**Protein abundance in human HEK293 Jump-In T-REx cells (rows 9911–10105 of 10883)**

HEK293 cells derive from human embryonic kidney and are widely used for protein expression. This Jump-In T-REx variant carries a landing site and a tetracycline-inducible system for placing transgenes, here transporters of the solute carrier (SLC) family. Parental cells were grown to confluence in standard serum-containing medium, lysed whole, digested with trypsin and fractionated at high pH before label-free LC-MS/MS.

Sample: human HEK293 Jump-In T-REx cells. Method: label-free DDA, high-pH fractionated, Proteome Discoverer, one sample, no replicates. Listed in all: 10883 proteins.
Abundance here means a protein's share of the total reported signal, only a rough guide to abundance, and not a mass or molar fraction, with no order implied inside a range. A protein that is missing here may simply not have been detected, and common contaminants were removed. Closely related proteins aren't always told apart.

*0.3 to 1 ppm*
* ABCA5 (Cholesterol transporter ABCA5)
* ADCK2 (Uncharacterized aarF domain-containing protein kinase 2)
* ADGRL3 (Adhesion G protein-coupled receptor L3)
* AKAP7 (A-kinase anchor protein 7 isoform gamma)
* ANAPC16 (Anaphase-promoting complex subunit 16)
* ANKRD30B (Ankyrin repeat domain-containing protein 30B)
* ANO9 (Anoctamin-9)
* ARAP2 (Arf-GAP with Rho-GAP domain, ANK repeat and PH domain-containing protein 2)
* B3GNT3 (N-acetyllactosaminide beta-1,3-N-acetylglucosaminyltransferase 3)
* BBS10 (BBSome complex assembly protein BBS10)
* BEND4 (BEN domain-containing protein 4)
* BHMT2 (S-methylmethionine--homocysteine S-methyltransferase BHMT2)
* BICDL1 (BICD family-like cargo adapter 1)
* BMF (Bcl-2-modifying factor)
* BMP1 (Bone morphogenetic protein 1)
* BMP3 (Bone morphogenetic protein 3)
* BST1 (ADP-ribosyl cyclase/cyclic ADP-ribose hydrolase 2)
* C1QL1 (C1q-related factor)
* C6orf62 (Uncharacterized protein C6orf62)
* CBY1 (Protein chibby homolog 1)
* CCDC141 (Coiled-coil domain-containing protein 141)
* CCDC57 (Coiled-coil domain-containing protein 57)
* CCDC66 (Coiled-coil domain-containing protein 66)
* CDA (Cytidine deaminase)
* CDKN2D (Cyclin-dependent kinase 4 inhibitor D)
* CFAP45 (Cilia- and flagella-associated protein 45)
* CLIC3 (Chloride intracellular channel protein 3)
* CLRN3 (Clarin-3)
* COX10 (Protoheme IX farnesyltransferase, mitochondrial)
* CPAMD8 (C3 and PZP-like alpha-2-macroglobulin domain-containing protein 8)
* CST7 (Cystatin-F)
* CYP27C1 (Cytochrome P450 27C1)
* CYSRT1 (Cysteine-rich tail protein 1)
* DAP (Death-associated protein 1)
* DCUN1D2 (DCN1-like protein 2)
* DMBT1 (Scavenger receptor cysteine-rich domain-containing protein DMBT1)
* DNAJA4 (DnaJ homolog subfamily A member 4)
* DNAJC22 (DnaJ homolog subfamily C member 22)
* DNASE1L1 (Deoxyribonuclease-1-like 1)
* EAF2 (ELL-associated factor 2)
* EFEMP1 (EGF-containing fibulin-like extracellular matrix protein 1)
* ELFN2 (Protein phosphatase 1 regulatory subunit 29)
* EOLA2 (Protein EOLA2)
* EPHA5 (Ephrin type-A receptor 5)
* ERCC6L2 (DNA excision repair protein ERCC-6-like 2)
* FAM13B (Protein FAM13B)
* FBXL16 (F-box/LRR-repeat protein 16)
* FDX2 (Ferredoxin-2, mitochondrial)
* FGF5 (Fibroblast growth factor 5)
* FGFBP1 (Fibroblast growth factor-binding protein 1)
* FIGN (Fidgetin)
* FLI1 (Friend leukemia integration 1 transcription factor)
* FSTL3 (Follistatin-related protein 3)
* GLIPR1 (Glioma pathogenesis-related protein 1)
* GPATCH3 (G patch domain-containing protein 3)
* GPR155 (Lysosomal cholesterol signaling protein)
* GPRIN2 (G protein-regulated inducer of neurite outgrowth 2)
* GPT (Alanine aminotransferase 1)
* GRHL3 (Grainyhead-like protein 3 homolog)
* GTSF1 (Gametocyte-specific factor 1)
* H1-4 (Histone H1.4)
* HAPLN3 (Hyaluronan and proteoglycan link protein 3)
* HARBI1 (Putative nuclease HARBI1)
* HERC6 (Probable E3 ubiquitin-protein ligase HERC6)
* HHIP (Hedgehog-interacting protein)
* HIF1A (Hypoxia-inducible factor 1-alpha)
* HNF1A (Hepatocyte nuclear factor 1-alpha)
* HSP90AA2P (Heat shock protein HSP 90-alpha A2)
* HSP90AA4P (Putative heat shock protein HSP 90-alpha A4)
* HTRA1 (Serine protease HTRA1)
* ID2 (DNA-binding protein inhibitor ID-2)
* IFNAR2 (Interferon alpha/beta receptor 2)
* IFT43 (Intraflagellar transport protein 43 homolog)
* IRF8 (Interferon regulatory factor 8)
* IRX2 (Iroquois-class homeodomain protein IRX-2)
* JAG2 (Protein jagged-2)
* JMJD8 (JmjC domain-containing protein 8)
* KCNJ8 (ATP-sensitive inward rectifier potassium channel 8)
* KLK1 (Kallikrein-1)
* KMT2E (Inactive histone-lysine N-methyltransferase 2E)
* LAPTM4B (Lysosomal-associated transmembrane protein 4B)
* LARGE1 (Xylosyl- and glucuronyltransferase LARGE1)
* LATS2 (Serine/threonine-protein kinase LATS2)
* LIMS4 (LIM and senescent cell antigen-like-containing domain protein 4)
* LMO4 (LIM domain transcription factor LMO4)
* LRFN4 (Leucine-rich repeat and fibronectin type-III domain-containing protein 4)
* LRG1 (Leucine-rich alpha-2-glycoprotein)
* LYNX1 (Ly-6/neurotoxin-like protein 1)
* MFSD12 (Major facilitator superfamily domain-containing protein 12)
* MICU3 (Calcium uptake protein 3, mitochondrial)
* MIEF2 (Mitochondrial dynamics protein MID49)
* MIIP (Migration and invasion-inhibitory protein)
* MKX (Homeobox protein Mohawk)
* MMP16 (Matrix metalloproteinase-16)
* MNS1 (Meiosis-specific nuclear structural protein 1)
* MPZL2 (Myelin protein zero-like protein 2)
* MUC15 (Mucin-15)
* MYPN (Myopalladin)
* NAALAD2 (N-acetylated-alpha-linked acidic dipeptidase 2)
* NABP1 (SOSS complex subunit B2)
* NMES1 (Normal mucosa of esophagus-specific gene 1 protein)
* NPHP1 (Nephrocystin-1)
* PCDHGA10 (Protocadherin gamma-A10)
* PDCD1LG2 (Programmed cell death 1 ligand 2)
* PER2 (Period circadian protein homolog 2)
* PHYHIPL (Phytanoyl-CoA hydroxylase-interacting protein-like)
* PIGP (Phosphatidylinositol N-acetylglucosaminyltransferase subunit P)
* PKLR (Pyruvate kinase PKLR)
* PLEKHB1 (Pleckstrin homology domain-containing family B member 1)
* PNMA8A (Paraneoplastic antigen-like protein 8A)
* PNPLA3 (1-acylglycerol-3-phosphate O-acyltransferase PNPLA3)
* POSTN (Periostin)
* PPP1R3B (Protein phosphatase 1 regulatory subunit 3B)
* PPP2R5B (Serine/threonine-protein phosphatase 2A 56 kDa regulatory subunit beta isoform)
* PROC (Vitamin K-dependent protein C)
* PRRT3 (Proline-rich transmembrane protein 3)
* PRUNE2 (Protein prune homolog 2)
* PTPN4 (Tyrosine-protein phosphatase non-receptor type 4)
* R3HDM4 (R3H domain-containing protein 4)
* RAB30 (Ras-related protein Rab-30)
* RAPGEF5 (Rap guanine nucleotide exchange factor 5)
* RASGRP1 (RAS guanyl-releasing protein 1)
* RASL12 (Ras-like protein family member 12)
* RBM11 (Splicing regulator RBM11)
* RBMS3 (RNA-binding motif, single-stranded-interacting protein 3)
* RERG (Ras-related and estrogen-regulated growth inhibitor)
* RGMB (Repulsive guidance molecule B)
* RILP (Rab-interacting lysosomal protein)
* RIMS2 (Regulating synaptic membrane exocytosis protein 2)
* RNFT2 (E3 ubiquitin-protein ligase RNFT2)
* RPP25 (Ribonuclease P protein subunit p25)
* RSRP1 (Arginine/serine-rich protein 1)
* RTN4RL2 (Reticulon-4 receptor-like 2)
* S1PR2 (Sphingosine 1-phosphate receptor 2)
* SCUBE3 (Signal peptide, CUB and EGF-like domain-containing protein 3)
* SEMA3A (Semaphorin-3A)
* SERINC5 (Serine incorporator 5)
* SGK2 (Serine/threonine-protein kinase Sgk2)
* SH3TC1 (SH3 domain and tetratricopeptide repeat-containing protein 1)
* SH3TC2 (SH3 domain and tetratricopeptide repeat-containing protein 2)
* SHLD2 (Shieldin complex subunit 2)
* SLAMF7 (SLAM family member 7)
* SLC18B1 (MFS-type transporter SLC18B1)
* SLC22A3 (Solute carrier family 22 member 3)
* SLC22A5 (Organic cation/carnitine transporter 2)
* SLC25A38 (Mitochondrial glycine transporter)
* SLC7A7 (Y+L amino acid transporter 1)
* SLITRK1 (SLIT and NTRK-like protein 1)
* SOX11 (Transcription factor SOX-11)
* SPEG (Striated muscle preferentially expressed protein kinase)
* SPHK1 (Sphingosine kinase 1)
* SPNS2 (Sphingosine-1-phosphate transporter SPNS2)
* SRRD (SRR1-like protein)
* ST6GALNAC3 (Alpha-N-acetylgalactosaminide alpha-2,6-sialyltransferase 3)
* STARD5 (StAR-related lipid transfer protein 5)
* STMND1 (Stathmin domain-containing protein 1)
* TBXAS1 (Thromboxane-A synthase)
* TCEAL9 (Transcription elongation factor A protein-like 9)
* TCTN2 (Tectonic-2)
* TEAD4 (Transcriptional enhancer factor TEF-3)
* TFF3 (Trefoil factor 3)
* TFPI2 (Tissue factor pathway inhibitor 2)
* THAP10 (THAP domain-containing protein 10)
* TINAGL1 (Tubulointerstitial nephritis antigen-like)
* TMEM200A (Transmembrane protein 200A)
* TMEM238 (Transmembrane protein 238)
* TMEM242 (Transmembrane protein 242)
* TMEM39A (Transmembrane protein 39A)
* TNFAIP8L3 (Tumor necrosis factor alpha-induced protein 8-like protein 3)
* TNFRSF10D (Tumor necrosis factor receptor superfamily member 10D)
* TOB1 (Protein Tob1)
* TRABD2A (Metalloprotease TIKI1)
* TSPYL4 (Testis-specific Y-encoded-like protein 4)
* TYRP1 (5,6-dihydroxyindole-2-carboxylic acid oxidase)
* UNKL (Putative E3 ubiquitin-protein ligase UNKL)
* URM1 (Ubiquitin-related modifier 1)
* XRCC2 (DNA repair protein XRCC2)
* YIPF2 (Protein YIPF2)
* ZBED3 (Zinc finger BED domain-containing protein 3)
* ZIC5 (Zinc finger protein ZIC 5)
* ZNF180 (Zinc finger protein 180)
* ZNF181 (Zinc finger protein 181)
* ZNF268 (Zinc finger protein 268)
* ZNF276 (Zinc finger protein 276)
* ZNF550 (Zinc finger protein 550)
* ZNF563 (Zinc finger protein 563)
* ZNF57 (Zinc finger protein 57)
* ZNF606 (Zinc finger protein 606)
* ZNF613 (Zinc finger protein 613)
* ZNF615 (Zinc finger protein 615)
* ZNF678 (Zinc finger protein 678)
* ZNF700 (Zinc finger protein 700)
* ZNF878 (Zinc finger protein 878)
* ZNF91 (Zinc finger protein 91)
* ZSWIM5 (Zinc finger SWIM domain-containing protein 5)